# Proteins co-purifying with 14-3-3θ from mouse cerebral cortex compared with a rabbit IgG control

14-3-3 proteins are abundant brain adaptors that form dimers and bind phosphorylated serine or threonine motifs on many partner proteins, changing their activity, location or interactions. Cortical lysates from 3-month-old control mice expressing wild-type 14-3-3θ were immunoprecipitated either with a rabbit antibody against 14-3-3θ or with non-specific rabbit IgG. The bound proteins were separated on a gel, digested and identified by mass spectrometry, with abundance estimated by spectral counting. The comparison separates proteins that come down with 14-3-3θ from those that stick to antibody and beads regardless.

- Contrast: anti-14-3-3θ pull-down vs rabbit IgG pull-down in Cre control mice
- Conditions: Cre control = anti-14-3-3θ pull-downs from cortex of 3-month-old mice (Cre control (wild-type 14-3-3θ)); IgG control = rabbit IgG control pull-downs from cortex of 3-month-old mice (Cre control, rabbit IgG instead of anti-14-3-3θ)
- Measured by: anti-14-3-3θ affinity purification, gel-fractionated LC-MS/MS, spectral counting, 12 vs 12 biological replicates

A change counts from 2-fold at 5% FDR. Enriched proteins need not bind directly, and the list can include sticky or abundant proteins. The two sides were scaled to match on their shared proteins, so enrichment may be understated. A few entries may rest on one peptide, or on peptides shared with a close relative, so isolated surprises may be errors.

Of 1438 proteins compared, 65 were enriched.

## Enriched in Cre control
gene	description	fold	q
Srcin1	SRC kinase-signaling inhibitor 1	93-fold	4e-16
Ywhab	14-3-3 protein beta/alpha	77-fold	1e-11
Ywhaq	14-3-3 protein theta	55-fold	2e-12
Ywhaz	14-3-3 protein zeta/delta	49-fold	5e-11
Ywhah	14-3-3 protein eta	47-fold	2e-11
Camk2d	Calcium/calmodulin-dependent protein kinase type II subunit delta	41-fold	4e-14
Ywhae	14-3-3 protein epsilon	40-fold	2e-15
Camk2a	Calcium/calmodulin-dependent protein kinase type II subunit alpha	32-fold	2e-10
Camk2b	Calcium/calmodulin-dependent protein kinase II, beta, isoform CRA_b	31-fold	9e-13
Myh10	Myosin-10	31-fold	3e-07
Sptan1	Spna2 protein	20-fold	7e-08
Sptbn2	Protein Sptbn2	19-fold	2e-10
Sptbn1	Spectrin beta chain, non-erythrocytic 1	16-fold	2e-07
Nefm	Neurofilament medium polypeptide	15-fold	2e-11
Herc1	Protein Herc1	15-fold	5e-11
Atp2b1	Plasma membrane calcium-transporting ATPase 1	14-fold	2e-12
Camk2g	Calcium/calmodulin-dependent protein kinase type II subunit gamma	14-fold	2e-05
Atp2b2	Plasma membrane calcium-transporting ATPase 2	13-fold	2e-11
Nckipsd	NCK-interacting protein with SH3 domain	13-fold	5e-11
Wdr37	WD repeat-containing protein 37	10-fold	8e-10
Cnp	2',3'-cyclic-nucleotide 3'-phosphodiesterase	10-fold	2e-06
Nefl	Neurofilament light polypeptide	9.9-fold	9e-08
Hcn2	Hyperpolarization-activated cation channel 2	9.6-fold	2e-09
Syngap1	Ras/Rap GTPase-activating protein SynGAP	9-fold	1e-06
Arhgap23	Rho GTPase-activating protein 23	8.6-fold	2e-08
Iqsec1	IQ motif and SEC7 domain-containing protein 1	8.4-fold	6e-09
Ap2a1	AP-2 complex subunit alpha-1	8.4-fold	6e-08
Dclk1	Serine/threonine-protein kinase DCLK1	8.4-fold	2e-08
Ina	Alpha-internexin	8.3-fold	6e-07
Ctnnb1	Catenin beta-1	8.3-fold	3e-08
Ap2a2	Adaptor protein complex AP-2, alpha 2 subunit	8.3-fold	4e-08
Hspa8	Heat shock cognate 71 kDa protein	7.8-fold	9e-05
Myh9	Myosin-9	7.8-fold	3e-05
Dnajc1	DnaJ homolog subfamily C member 1	7.5-fold	2e-07
Slc25a4	ADP/ATP translocase 1	7.2-fold	6e-08
Kif5c	Kinesin heavy chain isoform 5C	6.6-fold	2e-06
Ank2	Ankyrin-2	6.4-fold	3e-07
Cltc	Clathrin heavy chain 1	5.7-fold	3e-05
Dlgap3	Disks large-associated protein 3	5.7-fold	1e-06
Plp1	Myelin proteolipid	5.6-fold	2e-06
Atp1b1	Sodium/potassium-transporting ATPase subunit beta-1	5.5-fold	5e-05
Tubb6	Tubulin beta-6 chain	5.1-fold	0.005
Gnao1	Guanine nucleotide-binding protein G(o) subunit alpha	4.9-fold	1e-05
Hsp90ab1	Heat shock protein HSP 90-beta	4-fold	0.002
Crmp1	Dihydropyrimidinase-related protein 1	3.9-fold	0.0006
Slc1a2	Excitatory amino acid transporter 2	3.7-fold	0.006
Map2	Microtubule-associated protein 2	3.6-fold	0.0005
Dpysl2	Dihydropyrimidinase-related protein 2	3.6-fold	0.002
Atp5f1a	ATP synthase F(1) complex subunit alpha, mitochondrial	3.5-fold	0.005
Tubb3	Tubulin beta-3 chain	3.3-fold	0.005
Atp1a2	Sodium/potassium-transporting ATPase subunit alpha-2	3-fold	0.01
Actb	A-X actin	2.6-fold	0.0001
Atp1a1	Sodium/potassium-transporting ATPase subunit alpha-1	2.6-fold	0.002
Atp1a3	ATPase, Na+/K+ transporting, alpha 3 polypeptide	2.5-fold	0.004

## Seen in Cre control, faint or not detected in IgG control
gene	description	replicates detected
Adam22	Disintegrin and metalloproteinase domain-containing protein 22	12/12
Lgi1	Leucine-rich glioma-inactivated protein 1	12/12
Mark1	MAP/microtubule affinity-regulating kinase	12/12
Cyfip2	Cytoplasmic FMR1-interacting protein 2	12/12
Pacs1	Phosphofurin acidic cluster sorting protein 1	12/12
Slc25a5	ADP/ATP translocase 2	12/12
Mark3	MAP/microtubule affinity-regulating kinase 3	12/12
Srgap2	SLIT-ROBO Rho GTPase-activating protein 2	12/12
Kctd16	BTB/POZ domain-containing protein KCTD16	12/12
Prkcg	Protein kinase C gamma type	12/12
Kif5b	Kinesin-1 heavy chain	10/12

Besides 14-3-3θ itself, four other 14-3-3 isoforms (beta, zeta, eta, epsilon) are strongly enriched, as expected from heterodimer formation, although some antibody cross-reactivity cannot be excluded. Several CaMKII subunits, non-erythroid spectrins, neurofilaments and plasma-membrane calcium pumps are prominent. The LGI1–ADAM22 synaptic complex, MARK kinases and PACS1 were detected only with the 14-3-3θ antibody. A pull-down also retains indirect partners carried along by direct binders, so not every enriched protein necessarily contacts 14-3-3θ.